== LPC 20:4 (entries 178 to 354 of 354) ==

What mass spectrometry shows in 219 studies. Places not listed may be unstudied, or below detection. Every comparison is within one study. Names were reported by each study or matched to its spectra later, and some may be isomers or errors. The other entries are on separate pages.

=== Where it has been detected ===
  primary visual cortex (Mus musculus) [1 study]
  cortical neurons (Mus musculus) [1 study]
  cecal contents (Mus musculus with Eggerthella lenta) [1 study]
  large intestine contents (Mus musculus) [1 study]
  large intestine contents (Mus musculus with Eggerthella lenta) [1 study]
  small intestine contents (Mus musculus) [1 study]
  small intestine contents (Mus musculus with Eggerthella lenta) [1 study]
  blood serum (Mus musculus with Toxoplasma gondii) [1 study]
  lung (Mus musculus with Mycobacterium tuberculosis) [1 study]
  spinal cord (Mus musculus) [1 study]
  adipose tissue (Mus musculus) [1 study]
  inguinal adipose tissue (Mus musculus) [1 study]
  perigonadal adipose tissue (Mus musculus) [1 study]
  KPC cells (Mus musculus) [1 study]
  bone marrow myeloid cells (Mus musculus) [1 study]
  heart ventricle (Mus musculus) [1 study]
  liver tumor (Mus musculus) [1 study]
  retinal pigment epithelium (Mus musculus) [1 study]
  CD4+ T cells (Mus musculus) [1 study]
  portal vein plasma (Mus musculus) [1 study]
  microglia (Mus musculus) [1 study]
  cortex (Mus musculus) [1 study]
  cultured cells (Mycoplasma mycoides) [1 study]
  white adipose tissue (Myotis lucifugus) [1 study]
  blood serum (Oncorhynchus mykiss) [1 study]
  flag leaf (Oryza sativa) [1 study]
  brain (Rattus norvegicus) [1 study]
  supraspinatus muscle (Rattus norvegicus) [1 study]
  distal colon (Rattus norvegicus) [1 study]
  intestinal neoplasm (Rattus norvegicus) [1 study]
  hippocampus (Rattus norvegicus) [1 study]
  cortex (Rattus norvegicus) [1 study]
  hypothalamus (Rattus norvegicus) [1 study]
  gastrocnemius muscle (Rattus norvegicus) [1 study]
  skeletal muscle (vastus lateralis) (Rattus norvegicus) [1 study]
  heart (Rattus norvegicus) [1 study]
  kidney (Rattus norvegicus) [1 study]
  adrenal gland (Rattus norvegicus) [1 study]
  spleen (Rattus norvegicus) [1 study]
  ovary (Rattus norvegicus) [1 study]
  lung (Rattus norvegicus) [1 study]
  small intestine (Rattus norvegicus) [1 study]
  brown adipose tissue (Rattus norvegicus) [1 study]
  white adipose tissue (Rattus norvegicus) [1 study]
  vena cava (Rattus norvegicus) [1 study]
  fruit (Solanum lycopersicum) [1 study]
  cultured cells (Trypanosoma brucei brucei) [1 study]
  optic chiasm (Xenopus laevis) [1 study]
  optic tectum (Xenopus laevis) [1 study]
  feces (microbial community with Homo sapiens) [1 study]

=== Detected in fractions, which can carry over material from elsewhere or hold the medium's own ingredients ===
  corpus luteum, lipid droplets (Bos taurus) [1 study]
  endometrial mesenchymal stem cells, culture medium (Homo sapiens) [1 study]
  blood plasma, HDL (Homo sapiens) [1 study]
  skeletal muscle, mitochondria (Homo sapiens) [1 study]
  culture medium (Homo sapiens) [1 study]
  frontal cortex, extracellular vesicles (Homo sapiens) [1 study]
  gastric antrum, isolated glands (Mus musculus) [1 study]
  gastric corpus, isolated glands (Mus musculus) [1 study]
  heart, mitochondria (Mus musculus) [1 study]
  culture medium (Mus musculus) [1 study]
  skeletal muscle, mitochondria (Mus musculus) [1 study]
  blood plasma, lipoprotein fractions (Mus musculus) [1 study]
  kidney cortex, mitochondria (Rattus norvegicus) [1 study]

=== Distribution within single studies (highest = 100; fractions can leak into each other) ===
  Mus musculus: olfactory bulb 100, hippocampus 87, hypothalamus 62, cerebral cortex 61, down to medulla 36

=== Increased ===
  pansteatitis vs healthy, in males [adipose tissue of wild-caught male Mozambique tilapia from Loskop Dam]: 7.2x (n=9)
  fibrotic vs mildly diseased section [tricuspid aortic valve tissue from female patients with fibro-calcific aortic valve disease]: 4.8x (n=6)
  calcific vs mildly diseased section [tricuspid aortic valve tissue from female patients with fibro-calcific aortic valve disease]: 6.3x (n=6)
  calcific vs mildly diseased section [tricuspid aortic valve tissue from male patients with fibro-calcific aortic valve disease]: 2.7x (n=8)
  calcific vs mildly diseased section [bicuspid aortic valve tissue from male patients with fibro-calcific aortic valve disease]: 3.9x (n=4)
  high-fat diet with placebo vs chow diet [plasma of C57BL/6J mice from Jackson Laboratory]: 1.6x (n=3)
  high-fat diet with placebo vs chow diet [plasma of 129S1/SvImJ mice from Jackson Laboratory]: 1.6x (n=4)
  high-fat diet with placebo vs chow diet [plasma of 129S6/SvEvTac mice from Taconic Farms]: 2.1x (n=4)
  db/db diabetic vs db/m control, both at night (ZT17) [EDTA blood plasma of 10-month-old male db/db mice vs EDTA blood plasma of 10-month-old male db/m mice]: 2.1x (n=3)
  long-chain triglyceride ketogenic diet vs control diet [plasma of mice bearing WM3311 human melanoma xenografts]: 1.5x (n=10)
  high-fat diet for 10 weeks vs chow diet, both in adult mice [blood plasma of male C57BL/6 mice]: 3x (n=10)
  high-fat diet vs chow diet [cardiac puncture plasma of male C57BL/6J mice]: 2.2x (n=8)
  high-fat diet vs chow diet [portal vein plasma of male C57BL/6J mice]: 2.1x (n=8)
  high-fat diet vs chow diet, both with plain water [serum of adult male C57BL/6 mice]: 3.4x (n=11)
  high-fat diet vs chow diet, both with plain water [serum of adult male C57BL/6 mice]: 1.9x (n=11)
  Sob-AM2 chow vs control chow in Cre-positive mice, 18 weeks after tamoxifen [serum of Plp1-iCKO-Myrf mice]: 2.3x (n=8)
  low-fiber purified diet vs chow, both with anti-PD-1 [serum of female C57BL/6J mice bearing subcutaneous tumors]: 2x (n=8)
  acetylated LDL preload vs untreated [bone marrow-derived macrophages from male C57BL/6J mice]: 1.6x (n=4)
  TLR3 ligand (24 h) vs untreated [bone marrow-derived macrophages differentiated in culture from C57BL/6J mice]: 2.4x (n=4)
  interferon-gamma vs untreated [bone marrow-derived macrophages from C57BL/6J mice, wild-type]: 1.6x (n=4)
  PTEN, TP53, CDKN2A and CDKN2B knockout vs wild type, both 1 month old [human iPSC-derived brain organoids]: 3.5x (n=5)
  3 months after delivery vs at delivery [breast milk of lactating women]: 2.1x (n=44)
  G6pd knockout vs G6pd control [activated splenic naive CD8+ T cells from male C57BL/6J mice, cultured with anti-CD3, anti-CD28 and IL-2 for 24 h]: 5.2x (n=3)
  Pgd knockout vs Pgd flox/flox control [activated splenic CD8+ T cells from mice, cultured 24 h with anti-CD3, anti-CD28 and IL-2]: 1.6x (n=3)
  MMV688279 (0.5 µM, 5 h) vs DMSO [cultured bloodstream-form Trypanosoma brucei brucei strain 427 cells]: 1.9x (n=4)
  MMV688776 (0.5 µM, 5 h) vs DMSO [cultured bloodstream-form Trypanosoma brucei brucei strain 427 cells]: 5.7x (n=3)
  MMV688796 (0.5 µM, 5 h) vs DMSO [cultured bloodstream-form Trypanosoma brucei brucei strain 427 cells]: 8.6x (n=3)
  MMV688797 (0.5 µM, 5 h) vs DMSO [cultured bloodstream-form Trypanosoma brucei brucei strain 427 cells]: 3.8x (n=4)
  MMV688958 (0.5 µM, 5 h) vs DMSO [cultured bloodstream-form Trypanosoma brucei brucei strain 427 cells]: 6.1x (n=4)
  hepatocyte-conditioned medium vs fresh medium [culture medium (glucose-free DMEM with 10 mM fructose and 10% dialyzed FBS) conditioned by primary hepatocytes from C57BL/6 mice vs fresh culture medium (glucose-free DMEM with 10 mM fructose and 10% dialyzed FBS) with no cells]: 2.1x (n=3)
  atorvastatin (72 h) vs untreated [patient-derived dedifferentiated liposarcoma cell lines]: 1.6x (n=18)
  Spade vs wild type at 10 weeks [ear skin of mice at 10 weeks of age]: 3.9x (n=3)
  esophageal adenocarcinoma vs healthy normal esophagus [esophageal biopsy tissue from patients]: 6x (n=10)
  high-cellulose purified diet vs low-fiber purified diet, both with anti-PD-1 [feces of female C57BL/6J mice bearing subcutaneous tumors]: 4.8x (n=6)
  high-cellulose purified diet with 8% inulin vs low-fiber purified diet, both with anti-PD-1 [feces of female C57BL/6J mice bearing subcutaneous tumors]: 2.3x (n=6)
  infarct region 3 h after ischemia/reperfusion vs sham control [left ventricle heart tissue of mice]: 2.2x (n=6)
  alkylglycerol diet vs standard chow, in dilated cardiomyopathy [ventricles of 26-week-old female mice]: 1.5x (n=7)
  alkylglycerol diet vs standard chow, in non-transgenic mice [ventricles of 26-week-old female mice]: 1.7x (n=11)
  GBA1 knockout vs wild type [human iPSC-derived microglia-like cells (iMG)]: 2.1x (n=3)
  1000 nM methotrexate (24 h) vs vehicle [human K562 cells]: 1.7x (n=10)
  involution day 4 vs lactation day 10 [liver of female rats]: 1.5x (n=4)
  aged (112 weeks) vs young (8 weeks) [liver of male C57BL/6J mice]: 1.5x (n=5)
  maternal Western-style diet vs maternal chow diet [liver of weanling male mice born to dams fed chow or Western-style diet]: 7.9x (n=3)
  4 weeks after Mycobacterium tuberculosis infection vs uninfected [lung of adult female BALB/c mice]: 1.5x (n=6)
  giredestrant (7 days) vs DMSO [human MCF-7 breast cancer cells]: 1.6x (n=4)
  giredestrant (14 days) vs DMSO [human MCF-7 breast cancer cells]: 1.6x (n=4)
  giredestrant (1 nM, 7 days) vs DMSO [human MCF-7 breast cancer cells]: 2.3x (n=4)
  giredestrant plus palbociclib (7 days) vs DMSO [human MCF-7 breast cancer cells]: 4.1x (n=4)
  Cre-positive (Myrf loss) vs Cre-negative, 12 weeks after tamoxifen [spinal cord of Plp1-iCKO-Myrf mice]: 1.6x (n=5)
  Cre-positive (Myrf loss) vs Cre-negative, 18 weeks after tamoxifen [spinal cord of Plp1-iCKO-Myrf mice]: 1.9x (n=8)
  giredestrant (1 nM, 7 days) vs DMSO [human T-47D breast cancer cells]: 2.1x (n=4)
  giredestrant plus palbociclib (7 days) vs DMSO [human T-47D breast cancer cells]: 2.7x (n=4)
  focal segmental glomerulosclerosis vs healthy [human urine]: 3.9x (n=9)
  minimal change disease vs healthy [human urine]: 2.6x (n=10)
  diabetic kidney disease vs healthy control [urine of adult human donors]: 2.8x (n=15)

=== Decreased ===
  Fads2 knockout vs wild type [adrenal gland of 8-10 week old male C57BL/6J mice]: 9.1x (n=3)
  diabetic (type 1 diabetes) vs non-diabetic [plasma of 36-week-old non-obese diabetic (NOD) mice]: 1.9x (n=30)
  4 h after GLA fat meal vs baseline [blood plasma of healthy adult volunteers]: 1.6x (n=22)
  4 h after control fat meal vs baseline [blood plasma of healthy adult volunteers]: 1.5x (n=20)
  tetracosactide (25 weeks) vs before treatment [blood plasma of fasted adult Beagle dogs in the tetracosactide study]: 1.6x (n=6)
  delivery vs first trimester [maternal blood plasma from pregnant women]: 2.4x (n=56)
  delivery vs first trimester [plasma of pregnant women]: 2.1x (n=44)
  septic shock with gram-negative bloodstream infection vs ICU controls [blood plasma of adult intensive care unit patients]: 2.3x (n=21)
  trans vs cis unsaturated high-fat diet [blood plasma of Ldlr-/- mice fed a high-fat diet enriched in trans unsaturated fatty acids vs blood plasma of Ldlr-/- mice fed a high-fat diet enriched in cis unsaturated fatty acids]: 2x (n=10)
  deoxycholic acid in drinking water vs plain water, both on chow diet [serum of adult male C57BL/6 mice]: 1.5x (n=11)
  TgLC vs TgL mice after tamoxifen, both fasted [serum of adult mice]: 3.5x (n=4)
  skeletonised bone after 219-872 days outdoors vs fresh bone before placement [anterior midshaft tibial cortical bone of human female body donors]: 16x (n=4)
  TLR2 ligand (48 h) vs untreated [bone marrow-derived macrophages from male C57BL/6J mice]: 2.4x (n=4)
  TLR7 ligand (48 h) vs untreated [bone marrow-derived macrophages from male C57BL/6J mice]: quantified only in untreated (n=4)
  TLR9 ligand (48 h) vs untreated [bone marrow-derived macrophages from male C57BL/6J mice]: quantified only in untreated (n=4)
  TLR4 ligand (48 h) vs no ligand, both preloaded with acetylated LDL [bone marrow-derived macrophages from male C57BL/6J mice]: 2.5x (n=4)
  TLR7 ligand (48 h) vs no ligand, both preloaded with acetylated LDL [bone marrow-derived macrophages from male C57BL/6J mice]: 1.7x (n=4)
  TLR2 ligand (48 h) vs untreated [bone marrow-derived macrophages differentiated in culture from C57BL/6J mice]: 3x (n=4)
  TLR4 ligand (48 h) vs untreated [bone marrow-derived macrophages differentiated in culture from C57BL/6J mice]: 1.8x (n=4)
  TLR7 ligand (48 h) vs untreated [bone marrow-derived macrophages differentiated in culture from C57BL/6J mice]: 2.4x (n=4)
  TLR9 ligand (48 h) vs untreated [bone marrow-derived macrophages differentiated in culture from C57BL/6J mice]: 2.4x (n=4)
  TLR2 ligand (48 h) vs untreated [bone marrow-derived macrophages from C57BL/6J mice]: 1.7x (n=4)
  TLR7 ligand (48 h) vs untreated [bone marrow-derived macrophages from C57BL/6J mice]: 2.4x (n=4)
  TLR9 ligand (48 h) vs untreated [bone marrow-derived macrophages from C57BL/6J mice]: 2.9x (n=4)
  TLR4 ligand vs untreated, in IFNAR knockout cells [bone marrow-derived macrophages from C57BL/6J mice, IFNAR knockout]: quantified only in untreated (n=4)
  LPS plus IFNγ vs untreated [bone marrow-derived macrophages from mice]: 7.1x (n=4)
  Fads2 knockout vs wild type [brain of 8-10 week old male C57BL/6J mice]: 1.7x (n=3)
  Fads2 knockout vs wild type [brown adipose tissue of 8-10 week old male C57BL/6J mice]: 7.8x (n=3)
  Th17 conditions vs no added cytokines, wild type [in vitro differentiated CD4+ T cells from wild-type C57BL/6 mice]: 2.4x (n=3)
  medium conditioned 24 h by pulmonary artery smooth muscle cells vs fresh growth medium [complete vascular smooth muscle cell growth medium vs complete vascular smooth muscle cell growth medium, not exposed to cells]: 5x (n=3)
  CaSki-conditioned medium vs hepatocyte-conditioned medium [culture medium (glucose-free DMEM with 10 mM fructose and 10% dialyzed FBS) conditioned by CaSki cells vs culture medium (glucose-free DMEM with 10 mM fructose and 10% dialyzed FBS) conditioned by primary hepatocytes from C57BL/6 mice]: quantified only in hepatocyte medium (n=4)
  fish oil vs no fish oil, without tumor [distal colon of rats]: 2x (n=3)
  fish oil vs no fish oil, with tumor [distal colon of rats]: 3.8x (n=3)
  Fads2 knockout vs wild type [ear skin of 8-10 week old male C57BL/6J mice]: 3.4x (n=3)
  Fads2 knockout vs wild type [eye of 8-10 week old male C57BL/6J mice]: 6.3x (n=3)
  age 2 months vs birth [feces of infants and young children]: 4.1x (n=40)
  age 24 months vs birth [feces of infants and young children]: 13x (n=40)
  Altered Schaedler flora colonization vs germ-free [feces of adult male C57BL/6 mice]: 2.5x (n=6)
  specific pathogen free microbiota vs germ-free [feces of adult male C57BL/6 mice]: 220x (n=6)
  Fads2 knockout vs wild type [kidney of 8-10 week old male C57BL/6J mice]: 6.6x (n=3)
  Fads2 knockout vs wild type [liver of 8-10 week old male C57BL/6J mice]: 6.4x (n=3)
  chronic 10% CCl4 vs olive oil control [liver of adult male mice]: 1.8x (n=6)
  acute 1% CCl4 vs olive oil control [liver of adult male mice]: 1.7x (n=6)
  acute 5% CCl4 vs olive oil control [liver of adult male mice]: 2.2x (n=6)
  ozone (2 ppm, 3 h) vs room air in WT mice [lungs of 10-week-old female WT C57BL/6J mice]: 3.2x (n=8)
  long-chain triglyceride ketogenic diet vs control diet [WM47 human melanoma xenograft tumors in mice]: 1.6x (n=7)
  db/db diabetic vs db/m control [retina of mice]: 1.6x (n=10)
  Pnpla6 knockout vs control [retinal pigment epithelium of adult Pnpla6 flox/flox CreER mice]: 1.6x (n=4)
  Fads2 knockout vs wild type [skeletal muscle of 8-10 week old male C57BL/6J mice]: 3.1x (n=3)
  Fads2 knockout vs wild type [small intestine of 8-10 week old male C57BL/6J mice]: 7.2x (n=3)
  Fads2 knockout vs wild type [testis of 8-10 week old male C57BL/6J mice]: 7.2x (n=3)
  Alport syndrome vs diabetic kidney disease [urine of adult human donors]: 1.9x (n=15)
  Fads2 knockout vs wild type [white adipose tissue of 8-10 week old male C57BL/6J mice]: 5.6x (n=3)

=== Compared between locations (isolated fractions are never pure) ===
  cerebellum vs cerebral cortex [brain regions of 92-week-old wild-type C57BL/6N mice]: 1.9x lower (n=16)
  cord blood vs first trimester maternal plasma [Homo sapiens]: 5.5x higher (n=44)
  galea vs brain, day 3 post-infection [Mus musculus tissue homogenate supernatant]: 4.2x higher (n=5)
  gastric corpus vs gastric antrum [Mus musculus]: 1.7x higher (n=6)
  liver vs kidney, both saline-treated [Mus musculus]: 2.4x higher (n=5)